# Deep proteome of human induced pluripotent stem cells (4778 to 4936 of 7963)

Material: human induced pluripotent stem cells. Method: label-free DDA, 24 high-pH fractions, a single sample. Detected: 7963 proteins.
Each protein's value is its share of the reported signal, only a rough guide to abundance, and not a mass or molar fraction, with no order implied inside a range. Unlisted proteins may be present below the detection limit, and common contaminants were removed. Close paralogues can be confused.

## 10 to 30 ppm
{"gene_name": "ABAT", "accession": "P80404", "description": "4-aminobutyrate aminotransferase, mitochondrial"}
{"gene_name": "ACTR1B", "accession": "P42025", "description": "Beta-centractin"}
{"gene_name": "ADNP2", "accession": "Q6IQ32", "description": "Activity-dependent neuroprotector homeobox protein 2"}
{"gene_name": "AGO3", "accession": "Q9H9G7", "description": "Protein argonaute-3"}
{"gene_name": "ALAD", "accession": "P13716", "description": "Delta-aminolevulinic acid dehydratase"}
{"gene_name": "ARHGAP4", "accession": "P98171", "description": "Rho GTPase-activating protein 4"}
{"gene_name": "ARL6IP5", "accession": "O75915", "description": "PRA1 family protein 3"}
{"gene_name": "ASB3", "accession": "Q9Y575", "description": "Ankyrin repeat and SOCS box protein 3"}
{"gene_name": "ASRGL1", "accession": "Q7L266", "description": "Isoaspartyl peptidase/L-asparaginase"}
{"gene_name": "ATP5IF1", "accession": "Q9UII2", "description": "ATPase inhibitor, mitochondrial"}
{"gene_name": "BLTP2", "accession": "Q14667", "description": "Bridge-like lipid transfer protein family member 2"}
{"gene_name": "BTBD2", "accession": "Q9BX70", "description": "BTB/POZ domain-containing protein 2"}
{"gene_name": "C15orf39", "accession": "Q6ZRI6", "description": "Uncharacterized protein C15orf39"}
{"gene_name": "C1orf50", "accession": "Q9BV19", "description": "Uncharacterized protein C1orf50"}
{"gene_name": "CACNA2D2", "accession": "Q9NY47", "description": "Voltage-dependent calcium channel subunit alpha-2/delta-2"}
{"gene_name": "CADM4", "accession": "Q8NFZ8", "description": "Cell adhesion molecule 4"}
{"gene_name": "CBFB", "accession": "Q13951", "description": "Core-binding factor subunit beta"}
{"gene_name": "CCDC138", "accession": "Q96M89", "description": "Coiled-coil domain-containing protein 138"}
{"gene_name": "CCDC85C", "accession": "A6NKD9", "description": "Coiled-coil domain-containing protein 85C"}
{"gene_name": "CDC42EP3", "accession": "Q9UKI2", "description": "Cdc42 effector protein 3"}
{"gene_name": "CDR2L", "accession": "Q86X02", "description": "Cerebellar degeneration-related protein 2-like"}
{"gene_name": "CELSR2", "accession": "Q9HCU4", "description": "Cadherin EGF LAG seven-pass G-type receptor 2"}
{"gene_name": "CEP95", "accession": "Q96GE4", "description": "Centrosomal protein of 95 kDa"}
{"gene_name": "CLK1", "accession": "P49759", "description": "Dual specificity protein kinase CLK1"}
{"gene_name": "CLN6", "accession": "Q9NWW5", "description": "Ceroid-lipofuscinosis neuronal protein 6"}
{"gene_name": "CNNM4", "accession": "Q6P4Q7", "description": "Metal transporter CNNM4"}
{"gene_name": "CNOT6L", "accession": "Q96LI5", "description": "CCR4-NOT transcription complex subunit 6-like"}
{"gene_name": "CNPY4", "accession": "Q8N129", "description": "Protein canopy homolog 4"}
{"gene_name": "COQ9", "accession": "O75208", "description": "Ubiquinone biosynthesis protein COQ9, mitochondrial"}
{"gene_name": "COX15", "accession": "Q7KZN9", "description": "Heme A synthase COX15"}
{"gene_name": "CUTC", "accession": "Q9NTM9", "description": "Copper homeostasis protein cutC homolog"}
{"gene_name": "CYTH2", "accession": "Q99418", "description": "Cytohesin-2"}
{"gene_name": "DCLK1", "accession": "O15075", "description": "Serine/threonine-protein kinase DCLK1"}
{"gene_name": "DCUN1D1", "accession": "Q96GG9", "description": "DCN1-like protein 1"}
{"gene_name": "DDA1", "accession": "Q9BW61", "description": "DET1- and DDB1-associated protein 1"}
{"gene_name": "DDHD1", "accession": "Q8NEL9", "description": "Phospholipase DDHD1"}
{"gene_name": "DECR2", "accession": "Q9NUI1", "description": "Peroxisomal 2,4-dienoyl-CoA reductase [(3E)-enoyl-CoA-producing]"}
{"gene_name": "DNAJC9", "accession": "Q8WXX5", "description": "DnaJ homolog subfamily C member 9"}
{"gene_name": "DPCD", "accession": "Q9BVM2", "description": "Protein DPCD"}
{"gene_name": "DPH6", "accession": "Q7L8W6", "description": "Diphthine--ammonia ligase"}
{"gene_name": "EPHA2", "accession": "P29317", "description": "Ephrin type-A receptor 2"}
{"gene_name": "EPHX3", "accession": "Q9H6B9", "description": "Epoxide hydrolase 3"}
{"gene_name": "ERGIC3", "accession": "Q9Y282", "description": "Endoplasmic reticulum-Golgi intermediate compartment protein 3"}
{"gene_name": "F11R", "accession": "Q9Y624", "description": "Junctional adhesion molecule A"}
{"gene_name": "FBXO28", "accession": "Q9NVF7", "description": "F-box only protein 28"}
{"gene_name": "FBXO7", "accession": "Q9Y3I1", "description": "F-box only protein 7"}
{"gene_name": "FHL1", "accession": "Q13642", "description": "Four and a half LIM domains protein 1"}
{"gene_name": "FIP1L1", "accession": "Q6UN15", "description": "Pre-mRNA 3'-end-processing factor FIP1"}
{"gene_name": "FOXK2", "accession": "Q01167", "description": "Forkhead box protein K2"}
{"gene_name": "H1-1", "accession": "Q02539", "description": "Histone H1.1"}
{"gene_name": "HECTD4", "accession": "Q9Y4D8", "description": "Probable E3 ubiquitin-protein ligase HECTD4"}
{"gene_name": "HPS5", "accession": "Q9UPZ3", "description": "BLOC-2 complex member HPS5"}
{"gene_name": "HSF1", "accession": "Q00613", "description": "Heat shock factor protein 1"}
{"gene_name": "ICE2", "accession": "Q659A1", "description": "Little elongation complex subunit 2"}
{"gene_name": "IFT74", "accession": "Q96LB3", "description": "Intraflagellar transport protein 74 homolog"}
{"gene_name": "INPP5K", "accession": "Q9BT40", "description": "Inositol polyphosphate 5-phosphatase K"}
{"gene_name": "INTS8", "accession": "Q75QN2", "description": "Integrator complex subunit 8"}
{"gene_name": "IP6K2", "accession": "Q9UHH9", "description": "Inositol hexakisphosphate kinase 2"}
{"gene_name": "ITGB4", "accession": "P16144", "description": "Integrin beta-4"}
{"gene_name": "KCTD12", "accession": "Q96CX2", "description": "BTB/POZ domain-containing protein KCTD12"}
{"gene_name": "KIAA0586", "accession": "Q9BVV6", "description": "Protein TALPID3"}
{"gene_name": "KIF3B", "accession": "O15066", "description": "Kinesin-like protein KIF3B"}
{"gene_name": "KLC2", "accession": "Q9H0B6", "description": "Kinesin light chain 2"}
{"gene_name": "KLHDC3", "accession": "Q9BQ90", "description": "Kelch domain-containing protein 3"}
{"gene_name": "LCP1", "accession": "P13796", "description": "Plastin-2"}
{"gene_name": "LGALS3", "accession": "P17931", "description": "Galectin-3"}
{"gene_name": "LIMD1", "accession": "Q9UGP4", "description": "LIM domain-containing protein 1"}
{"gene_name": "LIMS1", "accession": "P48059", "description": "LIM and senescent cell antigen-like-containing domain protein 1"}
{"gene_name": "LRRC20", "accession": "Q8TCA0", "description": "Leucine-rich repeat-containing protein 20"}
{"gene_name": "MAP2K3", "accession": "P46734", "description": "Dual specificity mitogen-activated protein kinase kinase 3"}
{"gene_name": "MAST2", "accession": "Q6P0Q8", "description": "Microtubule-associated serine/threonine-protein kinase 2"}
{"gene_name": "MBIP", "accession": "Q9NS73", "description": "MAP3K12-binding inhibitory protein 1"}
{"gene_name": "MCAM", "accession": "P43121", "description": "Cell surface glycoprotein MUC18"}
{"gene_name": "MECR", "accession": "Q9BV79", "description": "Enoyl-[acyl-carrier-protein] reductase, mitochondrial"}
{"gene_name": "MIEF2", "accession": "Q96C03", "description": "Mitochondrial dynamics protein MID49"}
{"gene_name": "MIER1", "accession": "Q8N108", "description": "Mesoderm induction early response protein 1"}
{"gene_name": "MPG", "accession": "P29372", "description": "DNA-3-methyladenine glycosylase"}
{"gene_name": "MT-ND1", "accession": "P03886", "description": "NADH-ubiquinone oxidoreductase chain 1"}
{"gene_name": "MTG2", "accession": "Q9H4K7", "description": "Mitochondrial ribosome-associated GTPase 2"}
{"gene_name": "MTMR14", "accession": "Q8NCE2", "description": "Phosphatidylinositol-3,5-bisphosphate 3-phosphatase MTMR14"}
{"gene_name": "MTRR", "accession": "Q9UBK8", "description": "Methionine synthase reductase"}
{"gene_name": "MYO19", "accession": "Q96H55", "description": "Unconventional myosin-XIX"}
{"gene_name": "NADK2", "accession": "Q4G0N4", "description": "NAD kinase 2, mitochondrial"}
{"gene_name": "NDUFA7", "accession": "O95182", "description": "NADH dehydrogenase [ubiquinone] 1 alpha subcomplex subunit 7"}
{"gene_name": "NEK1", "accession": "Q96PY6", "description": "Serine/threonine-protein kinase Nek1"}
{"gene_name": "NOPCHAP1", "accession": "Q8N5I9", "description": "NOP protein chaperone 1"}
{"gene_name": "ORC1", "accession": "Q13415", "description": "Origin recognition complex subunit 1"}
{"gene_name": "PALM3", "accession": "A6NDB9", "description": "Paralemmin-3"}
{"gene_name": "PDZRN3", "accession": "Q9UPQ7", "description": "E3 ubiquitin-protein ligase PDZRN3"}
{"gene_name": "PIK3C2B", "accession": "O00750", "description": "Phosphatidylinositol 4-phosphate 3-kinase C2 domain-containing subunit beta"}
{"gene_name": "PIMREG", "accession": "Q9BSJ6", "description": "Protein PIMREG"}
{"gene_name": "PLCD1", "accession": "P51178", "description": "1-phosphatidylinositol 4,5-bisphosphate phosphodiesterase delta-1"}
{"gene_name": "PNMA1", "accession": "Q8ND90", "description": "Paraneoplastic antigen Ma1"}
{"gene_name": "POU2F1/POU2F3", "accession": "P14859", "description": "POU domain, class 2, transcription factor 1"}
{"gene_name": "PRAG1", "accession": "Q86YV5", "description": "Inactive tyrosine-protein kinase PRAG1"}
{"gene_name": "PRPF18", "accession": "Q99633", "description": "Pre-mRNA-splicing factor 18"}
{"gene_name": "PRPF38B", "accession": "Q5VTL8", "description": "Pre-mRNA-splicing factor 38B"}
{"gene_name": "PTPRD", "accession": "P23468", "description": "Receptor-type tyrosine-protein phosphatase delta"}
{"gene_name": "PYM1", "accession": "Q9BRP8", "description": "Partner of Y14 and mago"}
{"gene_name": "RAB1A", "accession": "P62820", "description": "Ras-related protein Rab-1A"}
{"gene_name": "RAB1B/RAB1C", "accession": "Q9H0U4", "description": "Ras-related protein Rab-1B"}
{"gene_name": "RALGAPA2", "accession": "Q2PPJ7", "description": "Ral GTPase-activating protein subunit alpha-2"}
{"gene_name": "RARRES2", "accession": "Q99969", "description": "Retinoic acid receptor responder protein 2"}
{"gene_name": "RASA3", "accession": "Q14644", "description": "Ras GTPase-activating protein 3"}
{"gene_name": "RING1", "accession": "Q06587", "description": "E3 ubiquitin-protein ligase RING1"}
{"gene_name": "RNASEH2C", "accession": "Q8TDP1", "description": "Ribonuclease H2 subunit C"}
{"gene_name": "RNF126", "accession": "Q9BV68", "description": "E3 ubiquitin-protein ligase RNF126"}
{"gene_name": "RNF138", "accession": "Q8WVD3", "description": "E3 ubiquitin-protein ligase RNF138"}
{"gene_name": "RNF25", "accession": "Q96BH1", "description": "E3 ubiquitin-protein ligase RNF25"}
{"gene_name": "RNF4", "accession": "P78317", "description": "E3 ubiquitin-protein ligase RNF4"}
{"gene_name": "RPS19BP1", "accession": "Q86WX3", "description": "Active regulator of SIRT1"}
{"gene_name": "SCAF11", "accession": "Q99590", "description": "Protein SCAF11"}
{"gene_name": "SDR39U1", "accession": "Q9NRG7", "description": "Epimerase family protein SDR39U1"}
{"gene_name": "SELENOT", "accession": "P62341", "description": "Thioredoxin reductase-like selenoprotein T"}
{"gene_name": "SERPING1", "accession": "P05155", "description": "Plasma protease C1 inhibitor"}
{"gene_name": "SFRP2", "accession": "Q96HF1", "description": "Secreted frizzled-related protein 2"}
{"gene_name": "SFXN5", "accession": "Q8TD22", "description": "Sideroflexin-5"}
{"gene_name": "SIRT3", "accession": "Q9NTG7", "description": "NAD-dependent protein deacetylase sirtuin-3, mitochondrial"}
{"gene_name": "SLC12A7", "accession": "Q9Y666", "description": "Solute carrier family 12 member 7"}
{"gene_name": "SLC35E1", "accession": "Q96K37", "description": "Solute carrier family 35 member E1"}
{"gene_name": "SLC9A1", "accession": "P19634", "description": "Sodium/hydrogen exchanger 1"}
{"gene_name": "SNUPN", "accession": "O95149", "description": "Snurportin-1"}
{"gene_name": "SNX17", "accession": "Q15036", "description": "Sorting nexin-17"}
{"gene_name": "SRGAP1", "accession": "Q7Z6B7", "description": "SLIT-ROBO Rho GTPase-activating protein 1"}
{"gene_name": "STARD7", "accession": "Q9NQZ5", "description": "StAR-related lipid transfer protein 7, mitochondrial"}
{"gene_name": "STX6", "accession": "O43752", "description": "Syntaxin-6"}
{"gene_name": "STXBP4", "accession": "Q6ZWJ1", "description": "Syntaxin-binding protein 4"}
{"gene_name": "SUPT7L", "accession": "O94864", "description": "STAGA complex 65 subunit gamma"}
{"gene_name": "TAF10", "accession": "Q12962", "description": "Transcription initiation factor TFIID subunit 10"}
{"gene_name": "TDP2", "accession": "O95551", "description": "Tyrosyl-DNA phosphodiesterase 2"}
{"gene_name": "TDRD3", "accession": "Q9H7E2", "description": "Tudor domain-containing protein 3"}
{"gene_name": "TESC", "accession": "Q96BS2", "description": "Calcineurin B homologous protein 3"}
{"gene_name": "TET1", "accession": "Q8NFU7", "description": "Methylcytosine dioxygenase TET1"}
{"gene_name": "TFAP4", "accession": "Q01664", "description": "Transcription factor AP-4"}
{"gene_name": "TMED1", "accession": "Q13445", "description": "Transmembrane emp24 domain-containing protein 1"}
{"gene_name": "TMEM59", "accession": "Q9BXS4", "description": "Transmembrane protein 59"}
{"gene_name": "TNS3", "accession": "Q68CZ2", "description": "Tensin-3"}
{"gene_name": "TPRG1L", "accession": "Q5T0D9", "description": "Tumor protein p63-regulated gene 1-like protein"}
{"gene_name": "TPRN", "accession": "Q4KMQ1", "description": "Taperin"}
{"gene_name": "TRAF6", "accession": "Q9Y4K3", "description": "TNF receptor-associated factor 6"}
{"gene_name": "TRIR", "accession": "Q9BQ61", "description": "Telomerase RNA component interacting RNase"}
{"gene_name": "TRMT10A", "accession": "Q8TBZ6", "description": "tRNA methyltransferase 10 homolog A"}
{"gene_name": "TUT4", "accession": "Q5TAX3", "description": "Terminal uridylyltransferase 4"}
{"gene_name": "UBE3D", "accession": "Q7Z6J8", "description": "E3 ubiquitin-protein ligase E3D"}
{"gene_name": "UBOX5", "accession": "O94941", "description": "RING finger protein 37"}
{"gene_name": "UBXN2B", "accession": "Q14CS0", "description": "UBX domain-containing protein 2B"}
{"gene_name": "UGGT2", "accession": "Q9NYU1", "description": "UDP-glucose:glycoprotein glucosyltransferase 2"}
{"gene_name": "USP30", "accession": "Q70CQ3", "description": "Ubiquitin carboxyl-terminal hydrolase 30"}
{"gene_name": "WDR13", "accession": "Q9H1Z4", "description": "WD repeat-containing protein 13"}
{"gene_name": "WDR83", "accession": "Q9BRX9", "description": "WD repeat domain-containing protein 83"}
{"gene_name": "YJU2", "accession": "Q9BW85", "description": "Splicing factor YJU2"}
{"gene_name": "ZFAND1", "accession": "Q8TCF1", "description": "AN1-type zinc finger protein 1"}
{"gene_name": "ZFP14", "accession": "Q9HCL3", "description": "Zinc finger protein 14 homolog"}
{"gene_name": "ZFP36L1", "accession": "Q07352", "description": "mRNA decay activator protein ZFP36L1"}
{"gene_name": "ZFYVE16", "accession": "Q7Z3T8", "description": "Zinc finger FYVE domain-containing protein 16"}
{"gene_name": "ZNF234", "accession": "Q14588", "description": "Zinc finger protein 234"}
{"gene_name": "ZNF511", "accession": "Q8NB15", "description": "Zinc finger protein 511"}
{"gene_name": "ZNF845", "accession": "Q96IR2", "description": "Zinc finger protein 845"}
{"gene_name": "ZNHIT2", "accession": "Q9UHR6", "description": "Zinc finger HIT domain-containing protein 2"}